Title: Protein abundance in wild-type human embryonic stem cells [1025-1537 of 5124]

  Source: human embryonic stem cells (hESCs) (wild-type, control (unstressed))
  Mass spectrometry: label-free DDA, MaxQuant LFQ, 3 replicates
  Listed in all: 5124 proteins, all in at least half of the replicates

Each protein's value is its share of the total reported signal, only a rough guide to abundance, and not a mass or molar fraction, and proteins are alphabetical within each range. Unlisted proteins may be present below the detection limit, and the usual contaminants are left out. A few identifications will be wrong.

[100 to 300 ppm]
  AATF, Protein AATF
  ACAA1, 3-ketoacyl-CoA thiolase, peroxisomal
  ACADM, Medium-chain specific acyl-CoA dehydrogenase, mitochondrial
  ACADVL, Very long-chain specific acyl-CoA dehydrogenase, mitochondrial
  ACBD3, Golgi resident protein GCP60
  ACO1, Cytoplasmic aconitate hydratase
  ACOT9, Acyl-coenzyme A thioesterase 9, mitochondrial
  AGRN, Agrin
  AHCYL1, S-adenosylhomocysteine hydrolase-like protein 1
  AHSA1, Activator of 90 kDa heat shock protein ATPase homolog 1
  AIMP1, Aminoacyl tRNA synthase complex-interacting multifunctional protein 1
  AIMP2, Aminoacyl tRNA synthase complex-interacting multifunctional protein 2
  ALPL, Alkaline phosphatase, tissue-nonspecific isozyme
  ANK3, Ankyrin-3
  ANP32E, Acidic leucine-rich nuclear phosphoprotein 32 family member E
  ANXA3, Annexin A3
  ANXA6, Annexin A6
  AP1G1, AP-1 complex subunit gamma-1
  AP1M2, AP-1 complex subunit mu-2
  AP2M1, AP-2 complex subunit mu
  AP3B1, AP-3 complex subunit beta-1
  AP3D1, AP-3 complex subunit delta-1
  APEH, Acylamino-acid-releasing enzyme
  APMAP, Adipocyte plasma membrane-associated protein
  AQR, RNA helicase aquarius
  ARFGEF1, Brefeldin A-inhibited guanine nucleotide-exchange protein 1
  ARHGAP1, Rho GTPase-activating protein 1
  ARHGDIA, Rho GDP-dissociation inhibitor 1
  ARMCX2, Armadillo repeat-containing X-linked protein 2
  ARPC3, Actin-related protein 2/3 complex subunit 3
  ATAD3A, ATPase family AAA domain-containing protein 3A
  ATP5ME, ATP synthase F(0) complex subunit e, mitochondrial
  ATP5MG, ATP synthase F(0) complex subunit g, mitochondrial
  ATP6V0D1, V-type proton ATPase subunit d 1
  ATP6V1B2, V-type proton ATPase subunit B, brain isoform
  ATP6V1C1, V-type proton ATPase subunit C 1
  ATP6V1E1, V-type proton ATPase subunit E 1
  ATXN10, Ataxin-10
  ATXN2L, Ataxin-2-like protein
  AURKB, Aurora kinase B
  B4DLN1, Mitochondrial dicarboxylate carrier
  BAZ2A, Bromodomain adjacent to zinc finger domain protein 2A
  BCAS2, Pre-mRNA-splicing factor SPF27
  BCCIP, BRCA2 and CDKN1A-interacting protein
  BEND3, BEN domain-containing protein 3
  BTF3, Transcription factor BTF3
  BTF3L4, Transcription factor BTF3 homolog 4
  BUD31, Protein BUD31 homolog
  BYSL, Bystin
  BZW2, eIF5-mimic protein 1
  CAPN1, Calpain-1 catalytic subunit
  CAPZA2, F-actin-capping protein subunit alpha-2
  CARM1, Histone-arginine methyltransferase CARM1
  CARS1, Cysteine--tRNA ligase, cytoplasmic
  CASK, Peripheral plasma membrane protein CASK
  CBR1, Carbonyl reductase [NADPH] 1
  CCDC47, PAT complex subunit CCDC47
  CD2AP, CD2-associated protein
  CDC37, Hsp90 co-chaperone Cdc37
  CDCA2, Cell division cycle-associated protein 2
  CDCA7L, Cell division cycle-associated 7-like protein
  CDH1, Cadherin-1
  CDK11A, Cyclin-dependent kinase 11A
  CECR2, Chromatin remodeling regulator CECR2
  CENPF, Centromere protein F
  CENPV, Centromere protein V
  CHCHD3, MICOS complex subunit MIC19
  CHD7, Chromodomain-helicase-DNA-binding protein 7
  CHORDC1, Cysteine and histidine-rich domain-containing protein 1
  CHTOP, Chromatin target of PRMT1 protein
  CKAP4, Cytoskeleton-associated protein 4
  CLASP1, CLIP-associating protein 1
  CLINT1, Clathrin interactor 1
  CLPX, ATP-dependent clpX-like chaperone, mitochondrial
  CLTA, Clathrin light chain A
  CLUH, Clustered mitochondria homolog
  CNP, 2',3'-cyclic-nucleotide 3'-phosphodiesterase
  CNPY2, Canopy FGF signaling regulator 2
  COPE, Coatomer subunit epsilon
  COPS3, COP9 signalosome complex subunit 3
  COPZ1, Coatomer subunit zeta-1
  COX7A2, Cytochrome c oxidase subunit 7A2, mitochondrial
  CPNE3, Copine-3
  CPOX, Oxygen-dependent coproporphyrinogen-III oxidase, mitochondrial
  CPSF7, Cleavage and polyadenylation specificity factor subunit 7
  CPVL, Probable serine carboxypeptidase CPVL
  CRABP1, Cellular retinoic acid-binding protein 1
  CRABP2, Cellular retinoic acid-binding protein 2
  CRKL, Crk-like protein
  CRMP1, Dihydropyrimidinase-related protein 1
  CRNKL1, Crooked neck-like protein 1
  CROCC, Rootletin
  CRYZ, Quinone oxidoreductase
  CSNK1A1/CSNK1A1L, Casein kinase I isoform alpha
  CSNK2A2, Casein kinase II subunit alpha'
  CSTB, Cystatin-B
  CTNNBL1, Beta-catenin-like protein 1
  CTR9, RNA polymerase-associated protein CTR9 homolog
  CUL1, Cullin-1
  CUL3, Cullin-3
  CUL4A, Cullin-4A
  CXADR, Coxsackievirus and adenovirus receptor
  DCTN1, Dynactin subunit 1
  DCTN2, Dynactin subunit 2
  DDT/DDTL, D-dopachrome decarboxylase
  DDX10, Probable ATP-dependent RNA helicase DDX10
  DDX19A, ATP-dependent RNA helicase DDX19A
  DDX20, Probable ATP-dependent RNA helicase DDX20
  DDX52, Probable ATP-dependent RNA helicase DDX52
  DHX30, ATP-dependent RNA helicase DHX30
  DHX37, Probable ATP-dependent RNA helicase DHX37
  DIABLO, Diablo IAP-binding mitochondrial protein
  DIAPH1, Protein diaphanous homolog 1
  DIS3, Exosome complex exonuclease RRP44
  DNAJB6, DnaJ homolog subfamily B member 6
  DNAJC7, DnaJ homolog subfamily C member 7
  DNM2, Dynamin-2
  DNTTIP2, Deoxynucleotidyltransferase terminal-interacting protein 2
  DPF2, Zinc finger protein ubi-d4
  DPM1, Dolichol-phosphate mannosyltransferase subunit 1
  DPP3, Dipeptidyl peptidase 3
  DST, Dystonin
  DUT, Deoxyuridine 5'-triphosphate nucleotidohydrolase, mitochondrial
  DYNC1LI1, Cytoplasmic dynein 1 light intermediate chain 1
  EBP, 3-beta-hydroxysteroid-Delta(8),Delta(7)-isomerase
  ECH1, Delta(3,5)-Delta(2,4)-dienoyl-CoA isomerase, mitochondrial
  ECI1, Enoyl-CoA delta isomerase 1, mitochondrial
  EDC4, Enhancer of mRNA-decapping protein 4
  EEA1, Early endosome antigen 1
  EEF1E1, Eukaryotic translation elongation factor 1 epsilon-1
  EHMT1, Histone-lysine N-methyltransferase EHMT1
  EHMT2, Histone-lysine N-methyltransferase EHMT2
  EIF1, Eukaryotic translation initiation factor 1
  EIF2A, Eukaryotic translation initiation factor 2A
  EIF3H, Eukaryotic translation initiation factor 3 subunit H
  EIF3K, Eukaryotic translation initiation factor 3 subunit K
  EIF4A2, Eukaryotic initiation factor 4A-II
  EIF4B, Eukaryotic translation initiation factor 4B
  EIF4E, Eukaryotic translation initiation factor 4E
  ELOC, Elongin-C
  EMC1, ER membrane protein complex subunit 1
  EML4, Echinoderm microtubule-associated protein-like 4
  ENAH, Protein enabled homolog
  EPB41, Protein 4.1
  EPCAM, Epithelial cell adhesion molecule
  ERLIN2, Erlin-2
  ERO1A, ERO1-like protein alpha
  ESRP1, Epithelial splicing regulatory protein 1
  ETFB, Electron transfer flavoprotein subunit beta
  EXOSC2, Exosome complex component RRP4
  EXOSC4, Exosome complex component RRP41
  EXOSC7, Exosome complex component RRP42
  F11R, Junctional adhesion molecule A
  FAM136A, Protein FAM136A
  FAR1, Fatty acyl-CoA reductase 1
  FARSA, Phenylalanine--tRNA ligase alpha subunit
  FBLL1, RNA 2'-O-methyltransferase FBLL1
  FDXR, NADPH:adrenodoxin oxidoreductase, mitochondrial
  FEN1, Flap endonuclease 1
  FGF2, Fibroblast growth factor 2
  FIP1L1, Pre-mRNA 3'-end-processing factor FIP1
  FKBP2, Peptidyl-prolyl cis-trans isomerase FKBP2
  FKBP8, Peptidyl-prolyl cis-trans isomerase FKBP8
  FLII, Protein flightless-1 homolog
  FLOT1, Flotillin-1
  FN1, Fibronectin
  GAA, Lysosomal alpha-glucosidase
  GATD3, Glutamine amidotransferase-like class 1 domain-containing protein 3, mitochondrial
  GCC2, GRIP and coiled-coil domain-containing protein 2
  GCSH, Glycine cleavage system H protein, mitochondrial
  GET3, ATPase GET3
  GFM1, Elongation factor G, mitochondrial
  GGH, Gamma-glutamyl hydrolase
  GJA1, Gap junction alpha-1 protein
  GLA, Alpha-galactosidase A
  GLB1, Beta-galactosidase
  GLOD4, Glyoxalase domain-containing protein 4
  GNAI3, Guanine nucleotide-binding protein G(i) subunit alpha-3
  GNAS, Guanine nucleotide-binding protein G(s) subunit alpha isoforms short
  GOLGB1, Golgin subfamily B member 1
  GPT2, Alanine aminotransferase 2
  GPX1, Glutathione peroxidase 1
  GRPEL1, GrpE protein homolog 1, mitochondrial
  GSPT1, Eukaryotic peptide chain release factor GTP-binding subunit ERF3A
  GSR, Glutathione reductase, mitochondrial
  GSTO1, Glutathione S-transferase omega-1
  GTF3C2, General transcription factor 3C polypeptide 2
  GTF3C3, General transcription factor 3C polypeptide 3
  GTF3C5, General transcription factor 3C polypeptide 5
  H1-1, Histone H1.1
  HARS1, Histidine--tRNA ligase, cytoplasmic
  HAT1, Histone acetyltransferase type B catalytic subunit
  HEXA, Beta-hexosaminidase subunit alpha
  HINT1, Adenosine 5'-monophosphoramidase HINT1
  HIP1, Huntingtin-interacting protein 1
  HMGB2, High mobility group protein B2
  HMOX1, Heme oxygenase 1
  HNRNPH2, Heterogeneous nuclear ribonucleoprotein H2
  HNRNPLL, Heterogeneous nuclear ribonucleoprotein L-like
  HP1BP3, Heterochromatin protein 1-binding protein 3
  HSBP1, Heat shock factor-binding protein 1
  HSPG2, Basement membrane-specific heparan sulfate proteoglycan core protein
  IARS2, Isoleucine--tRNA ligase, mitochondrial
  IDE, Insulin-degrading enzyme
  IDH3A, Isocitrate dehydrogenase [NAD] subunit alpha, mitochondrial
  IGF2BP2, Insulin-like growth factor 2 mRNA-binding protein 2
  IK, Protein Red
  INCENP, Inner centromere protein
  INTS3, Integrator complex subunit 3
  INTS6, Integrator complex subunit 6
  IQGAP2, Ras GTPase-activating-like protein IQGAP2
  ISYNA1, Inositol-3-phosphate synthase 1
  ITGAV, Integrin alpha-V
  JPT2, Jupiter microtubule associated homolog 2
  KDM3B, Lysine-specific demethylase 3B
  KIF11, Kinesin-like protein KIF11
  KIF22, Kinesin-like protein KIF22
  KIF2C, Kinesin-like protein KIF2C
  KIF5B, Kinesin-1 heavy chain
  KPNA6, Importin subunit alpha-7
  KRR1, KRR1 small subunit processome component homolog
  KYAT3, Kynurenine--oxoglutarate transaminase 3
  L1RE1, LINE-1 retrotransposable element ORF1 protein
  LASP1, LIM and SH3 domain protein 1
  LEMD3, Inner nuclear membrane protein Man1
  LETM1, Mitochondrial proton/calcium exchanger protein
  LIMA1, LIM domain and actin-binding protein 1
  LLGL1, Lethal(2) giant larvae protein homolog 1
  LPCAT1, Lysophosphatidylcholine acyltransferase 1
  LRBA, Lipopolysaccharide-responsive and beige-like anchor protein
  LRPAP1, Alpha-2-macroglobulin receptor-associated protein
  LRRC40, Leucine-rich repeat-containing protein 40
  LSM2, U6 snRNA-associated Sm-like protein LSm2
  LSM3, U6 snRNA-associated Sm-like protein LSm3
  LUC7L, Putative RNA-binding protein Luc7-like 1
  LUC7L3, Luc7-like protein 3
  LUZP1, Leucine zipper protein 1
  LYAR, Cell growth-regulating nucleolar protein
  MAK16, Protein MAK16 homolog
  MARCKS, Myristoylated alanine-rich C-kinase substrate
  MARCKSL1, MARCKS-related protein
  MAT2B, Methionine adenosyltransferase 2 subunit beta
  MBD3, Methyl-CpG-binding domain protein 3
  MCCC2, Methylcrotonoyl-CoA carboxylase beta chain, mitochondrial
  MCTS1, Malignant T-cell-amplified sequence 1
  MESD, LRP chaperone MESD
  METAP1, Methionine aminopeptidase 1
  METAP2, Methionine aminopeptidase 2
  MFSD9, Major facilitator superfamily domain-containing protein 9
  MIX23, Protein MIX23
  MMS19, MMS19 nucleotide excision repair protein homolog
  MORC2, ATPase MORC2
  MORF4L1, Mortality factor 4-like protein 1
  MPHOSPH10, U3 small nucleolar ribonucleoprotein protein MPP10
  MRE11, Double-strand break repair protein MRE11
  MRPL39, Large ribosomal subunit protein mL39
  MRPL44, Large ribosomal subunit protein mL44
  MRPL49, Large ribosomal subunit protein mL49
  MRPS22, Small ribosomal subunit protein mS22
  MRPS23, Small ribosomal subunit protein mS23
  MRPS7, Small ribosomal subunit protein uS7m
  MT-CO2, Cytochrome c oxidase subunit 2
  MTA2, Metastasis-associated protein MTA2
  MTA3, Metastasis-associated protein MTA3
  MYO1C, Unconventional myosin-Ic
  NAMPT, Nicotinamide phosphoribosyltransferase
  NAPA, Alpha-soluble NSF attachment protein
  NCAPG, Condensin complex subunit 3
  NCKAP1, Nck-associated protein 1
  NDUFA10, NADH dehydrogenase [ubiquinone] 1 alpha subcomplex subunit 10, mitochondrial
  NDUFA5, NADH dehydrogenase [ubiquinone] 1 alpha subcomplex subunit 5
  NDUFAB1, Acyl carrier protein, mitochondrial
  NDUFAF2, NADH dehydrogenase [ubiquinone] 1 alpha subcomplex assembly factor 2
  NDUFB10, NADH dehydrogenase [ubiquinone] 1 beta subcomplex subunit 10
  NDUFS2, NADH dehydrogenase [ubiquinone] iron-sulfur protein 2, mitochondrial
  NDUFS3, NADH dehydrogenase [ubiquinone] iron-sulfur protein 3, mitochondrial
  NDUFS5, NADH dehydrogenase [ubiquinone] iron-sulfur protein 5
  NGDN, Neuroguidin
  NHP2, H/ACA ribonucleoprotein complex subunit 2
  NIPBL, Nipped-B-like protein
  NLE1, Notchless protein homolog 1
  NMT1, Glycylpeptide N-tetradecanoyltransferase 1
  NOL10, Nucleolar protein 10
  NOL9, Polynucleotide 5'-hydroxyl-kinase NOL9
  NOP14, Nucleolar protein 14
  NOP16, Nucleolar protein 16
  NOP53, Ribosome biogenesis protein NOP53
  NRDC, Nardilysin
  NSA2, Ribosome biogenesis protein NSA2 homolog
  NSDHL, Sterol-4-alpha-carboxylate 3-dehydrogenase, decarboxylating
  NSF, Vesicle-fusing ATPase
  NT5DC2, 5'-nucleotidase domain-containing protein 2
  NUDT5, ADP-sugar pyrophosphatase
  NUP35, Nucleoporin NUP35
  NUP37, Nucleoporin Nup37
  NUP50, Nuclear pore complex protein Nup50
  NVL, Nuclear valosin-containing protein-like
  OCIAD1, OCIA domain-containing protein 1
  OTUB1, Ubiquitin thioesterase OTUB1
  OXCT1, Succinyl-CoA:3-ketoacid coenzyme A transferase 1, mitochondrial
  P4HA1, Prolyl 4-hydroxylase subunit alpha-1
  PAF1, RNA polymerase II-associated factor 1 homolog
  PAFAH1B1, Platelet-activating factor acetylhydrolase IB subunit beta
  PARN, Poly(A)-specific ribonuclease PARN
  PCM1, Pericentriolar material 1 protein
  PCMT1, Protein-L-isoaspartate(D-aspartate) O-methyltransferase
  PCYOX1, Prenylcysteine oxidase 1
  PDCD5, Programmed cell death protein 5
  PFKL, ATP-dependent 6-phosphofructokinase, liver type
  PGM1, Phosphoglucomutase-1
  PHF3, PHD finger protein 3
  PHF6, PHD finger protein 6
  PICALM, Phosphatidylinositol-binding clathrin assembly protein
  PIK3C2A, Phosphatidylinositol 4-phosphate 3-kinase C2 domain-containing subunit alpha
  PLAA, Phospholipase A-2-activating protein
  PLCB3, 1-phosphatidylinositol 4,5-bisphosphate phosphodiesterase beta-3
  PLEKHA5, Pleckstrin homology domain-containing family A member 5
  PLIN3, Perilipin-3
  PLK1, Serine/threonine-protein kinase PLK1
  PMPCB, Mitochondrial-processing peptidase subunit beta
  POLD1, DNA polymerase delta catalytic subunit
  POLR1B, DNA-directed RNA polymerase I subunit RPA2
  POLR1C, DNA-directed RNA polymerases I and III subunit RPAC1
  POLR1E, DNA-directed RNA polymerase I subunit RPA49
  POLR1G, DNA-directed RNA polymerase I subunit RPA34
  POLR2C, DNA-directed RNA polymerase II subunit RPB3
  POR, NADPH--cytochrome P450 reductase
  POU5F1, POU domain, class 5, transcription factor 1
  PPAN, Suppressor of SWI4 1 homolog
  PPM1G, Protein phosphatase 1G
  PPP1CB, Serine/threonine-protein phosphatase PP1-beta catalytic subunit
  PPP1CC, Serine/threonine-protein phosphatase PP1-gamma catalytic subunit
  PRCP, Lysosomal Pro-X carboxypeptidase
  PREP, Prolyl endopeptidase
  PRKAR2A, cAMP-dependent protein kinase type II-alpha regulatory subunit
  PRMT5, Protein arginine N-methyltransferase 5
  PRP4K, Serine/threonine-protein kinase PRP4 homolog
  PRPF3, U4/U6 small nuclear ribonucleoprotein Prp3
  PRPF31, U4/U6 small nuclear ribonucleoprotein Prp31
  PRPF38A, Pre-mRNA-splicing factor 38A
  PRRC2A, Protein PRRC2A
  PSMA2, Proteasome subunit alpha type-2
  PSMB4, Proteasome subunit beta type-4
  PSMD7, 26S proteasome non-ATPase regulatory subunit 7
  PSME1, Proteasome activator complex subunit 1
  PTCD3, Small ribosomal subunit protein mS39
  PTGES2, Prostaglandin E synthase 2
  PTK7, Inactive tyrosine-protein kinase 7
  PTPN13, Tyrosine-protein phosphatase non-receptor type 13
  PWP1, Periodic tryptophan protein 1 homolog
  PYCR1, Pyrroline-5-carboxylate reductase 1, mitochondrial
  PYCR2, Pyrroline-5-carboxylate reductase 2
  RAB14, Ras-related protein Rab-14
  RAB18, Ras-related protein Rab-18
  RAB34, Ras-related protein Rab-34
  RAB5C, Ras-related protein Rab-5C
  RAD50, DNA repair protein RAD50
  RAE1, mRNA export factor RAE1
  RAI14, Ankycorbin
  RALA, Ras-related protein Ral-A
  RAP1B/RAP1BL, Ras-related protein Rap-1b
  RAVER1, Ribonucleoprotein PTB-binding 1
  RBM12B, RNA-binding protein 12B
  RBM15, RNA-binding protein 15
  RBM17, Splicing factor 45
  RBM19, Probable RNA-binding protein 19
  RBM26, RNA-binding protein 26
  RBM27, RNA-binding protein 27
  RBM34, RNA-binding protein 34
  RBPJ, Recombining binding protein suppressor of hairless
  RCOR2, REST corepressor 2
  RFC1, Replication factor C subunit 1
  RFC2, Replication factor C subunit 2
  RFC3, Replication factor C subunit 3
  RFC4, Replication factor C subunit 4
  RFC5, Replication factor C subunit 5
  RIOX1, Ribosomal oxygenase 1
  RNH1, Ribonuclease inhibitor
  RNPS1, RNA-binding protein with serine-rich domain 1
  RPA1, Replication protein A 70 kDa DNA-binding subunit
  RPA3, Replication protein A 14 kDa subunit
  RPF2, Ribosome production factor 2 homolog
  RPL34, Large ribosomal subunit protein eL34
  RPL37A, Large ribosomal subunit protein eL43
  RPL38, Large ribosomal subunit protein eL38
  RPRD1A, Regulation of nuclear pre-mRNA domain-containing protein 1A
  RPRD2, Regulation of nuclear pre-mRNA domain-containing protein 2
  RPS15, Small ribosomal subunit protein uS19
  RRAS2, Ras-related protein R-Ras2
  RRM1, Ribonucleoside-diphosphate reductase large subunit
  RRM2, Ribonucleoside-diphosphate reductase subunit M2
  RRP1, Ribosomal RNA processing protein 1 homolog A
  RSF1, Remodeling and spacing factor 1
  RTN3, Reticulon-3
  SAFB2, Scaffold attachment factor B2
  SARS1, Serine--tRNA ligase, cytoplasmic
  SART1, U4/U6.U5 tri-snRNP-associated protein 1
  SART3, Spliceosome associated factor 3, U4/U6 recycling protein
  SCAF4, SR-related and CTD-associated factor 4
  SCPEP1, Retinoid-inducible serine carboxypeptidase
  SCRIB, Protein scribble homolog
  SDAD1, Protein SDA1 homolog
  SDHB, Succinate dehydrogenase [ubiquinone] iron-sulfur subunit, mitochondrial
  SEC23A, Protein transport protein Sec23A
  SEC23B, Protein transport protein Sec23B
  SEC23IP, SEC23-interacting protein
  SEC31A, Protein transport protein Sec31A
  SEH1L, Nucleoporin SEH1
  SF3A2, Splicing factor 3A subunit 2
  SF3B4, Splicing factor 3B subunit 4
  SF3B6, Splicing factor 3B subunit 6
  SFXN1, Sideroflexin-1
  SKIC8, Superkiller complex protein 8
  SLC16A1, Monocarboxylate transporter 1
  SLC25A1, Tricarboxylate transport protein, mitochondrial
  SLC25A11, Mitochondrial 2-oxoglutarate/malate carrier protein
  SLTM, SAFB-like transcription modulator
  SMARCD2, SWI/SNF-related matrix-associated actin-dependent regulator of chromatin subfamily D member 2
  SMARCE1, SWI/SNF-related matrix-associated actin-dependent regulator of chromatin subfamily E member 1
  SMC4, Structural maintenance of chromosomes protein 4
  SMPD4, Sphingomyelin phosphodiesterase 4
  SNRPC, U1 small nuclear ribonucleoprotein C
  SNRPF, Small nuclear ribonucleoprotein F
  SNX2, Sorting nexin-2
  SOD1, Superoxide dismutase [Cu-Zn]
  SPATS2L, SPATS2-like protein
  SQLE, Squalene monooxygenase
  SRM, Spermidine synthase
  SRP54, Signal recognition particle subunit SRP54
  SRP68, Signal recognition particle subunit SRP68
  SRP72, Signal recognition particle subunit SRP72
  SRP9, Signal recognition particle 9 kDa protein
  SRPK1, SRSF protein kinase 1
  SRPRA, Signal recognition particle receptor subunit alpha
  SRRM1, Serine/arginine repetitive matrix protein 1
  SRSF11, Serine/arginine-rich splicing factor 11
  STAT1, Signal transducer and activator of transcription 1-alpha/beta
  STAT3, Signal transducer and activator of transcription 3
  STAU1, Double-stranded RNA-binding protein Staufen homolog 1
  SUCLA2, Succinate--CoA ligase [ADP-forming] subunit beta, mitochondrial
  SUGP2, SURP and G-patch domain-containing protein 2
  SURF4, Surfeit locus protein 4
  SYNE2, Nesprin-2
  TBCA, Tubulin-specific chaperone A
  TBRG4, FAST kinase domain-containing protein 4
  TCEA1, Transcription elongation factor A protein 1
  TFAM, Transcription factor A, mitochondrial
  THOC1, THO complex subunit 1
  THOC6, THO complex subunit 6
  TIA1, Cytotoxic granule associated RNA binding protein TIA1
  TIAL1, Nucleolysin TIAR
  TM9SF2, Transmembrane 9 superfamily member 2
  TMED10, Transmembrane emp24 domain-containing protein 10
  TOMM70, Mitochondrial import receptor subunit TOM70
  TP53BP1, TP53-binding protein 1
  TPD52L2, Tumor protein D54
  TPM1, Tropomyosin 1
  TPM2, Tropomyosin 2
  TPP1, Tripeptidyl-peptidase 1
  TRA2A, Transformer-2 protein homolog alpha
  TRIM24, Transcription intermediary factor 1-alpha
  TRIP12, E3 ubiquitin-protein ligase TRIP12
  TRMT112, Multifunctional methyltransferase subunit TRM112-like protein
  TSFM, Elongation factor Ts, mitochondrial
  TSR1, Pre-rRNA-processing protein TSR1 homolog
  TTC1, Tetratricopeptide repeat protein 1
  TUBB2A, Tubulin beta-2A chain
  TWF2, Twinfilin-2
  TXNDC12, Thioredoxin domain-containing protein 12
  TXNDC17, Thioredoxin domain-containing protein 17
  TXNL1, Thioredoxin-like protein 1
  UBA6, Ubiquitin-like modifier-activating enzyme 6
  UBE2D3/UBE2D2, Ubiquitin-conjugating enzyme E2 D3
  UBE2K, Ubiquitin-conjugating enzyme E2 K
  UBE2L3/UBE2L5, Ubiquitin-conjugating enzyme E2 L3
  UBE2O, (E3-independent) E2 ubiquitin-conjugating enzyme
  UBE2V2, Ubiquitin-conjugating enzyme E2 variant 2
  UFL1, E3 UFM1-protein ligase 1
  UHRF1, E3 ubiquitin-protein ligase UHRF1
  UQCRB, Cytochrome b-c1 complex subunit 7
  UQCRFS1/UQCRFS1P1, Cytochrome b-c1 complex subunit Rieske, mitochondrial
  URB1, Nucleolar pre-ribosomal-associated protein 1
  URB2, Unhealthy ribosome biogenesis protein 2 homolog
  UTP18, U3 small nucleolar RNA-associated protein 18 homolog
  UTP3, Something about silencing protein 10
  UTRN, Utrophin
  VAPA, Vesicle-associated membrane protein-associated protein A
  VASP, Vasodilator-stimulated phosphoprotein
  VCAN, Versican core protein
  VIRMA, Protein virilizer homolog
  VRK1, Serine/threonine-protein kinase VRK1
  VSNL1, Visinin-like protein 1
  WBP11, WW domain-binding protein 11
  WDHD1, WD repeat and HMG-box DNA-binding protein 1
  WDR46, WD repeat-containing protein 46
  WDR5, WD repeat-containing protein 5
  WDR74, WD repeat-containing protein 74
  WTAP, Pre-mRNA-splicing regulator WTAP
  XPOT, Exportin-T
  XRCC1, DNA repair protein XRCC1
  YARS2, Tyrosine--tRNA ligase, mitochondrial
  YBX3, Y-box-binding protein 3
  YES1, Tyrosine-protein kinase Yes
  YTHDF2, YTH domain-containing family protein 2
  ZC3H11A, Zinc finger CCCH domain-containing protein 11A
  ZC3H14, Zinc finger CCCH domain-containing protein 14
  ZFR, Zinc finger RNA-binding protein
  ZMYM3, Zinc finger MYM-type protein 3
  ZMYM4, Zinc finger MYM-type protein 4
  ZNF207, BUB3-interacting and GLEBS motif-containing protein ZNF207
  ZNF462, Zinc finger protein 462
  ZW10, Centromere/kinetochore protein zw10 homolog
  ZYX, Zyxin